== SULT2B1 – Sulfotransferase in Sus scrofa ==

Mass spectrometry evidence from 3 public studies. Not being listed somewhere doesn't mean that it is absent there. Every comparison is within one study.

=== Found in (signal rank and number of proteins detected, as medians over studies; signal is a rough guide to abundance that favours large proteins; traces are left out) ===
stomach fundus; no. 1000 of 2400 (1 study)
vocal fold; no. 1100 of 1600 (1 study)
pancreatic ductal organoids; no. 3700 of 8300 (1 study)